**AHA6 (ATPase 6, plasma membrane-type), Arabidopsis thaliana [Q9SH76]**

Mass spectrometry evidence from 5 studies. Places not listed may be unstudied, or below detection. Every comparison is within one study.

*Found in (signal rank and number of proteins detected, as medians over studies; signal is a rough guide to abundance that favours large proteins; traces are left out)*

mature pollen  #420 of 3700 (1 study)
whole plant  #5300 of 10000 (1 study)

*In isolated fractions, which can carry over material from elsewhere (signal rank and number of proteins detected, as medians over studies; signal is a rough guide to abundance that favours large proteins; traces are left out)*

pollen, mitochondria  #20 of 880 (1 study)
inflorescence, nuclei-enriched extract  #130 of 3200 (1 study)

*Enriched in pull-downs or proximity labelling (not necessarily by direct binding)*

miniTurbo proximity-labelling pull-downs from Arabidopsis thaliana seedlings; NRL5 P335L-miniTurbo pull-down vs promoter-only YFP-miniTurbo, both on control plates: 5.4× (n=6)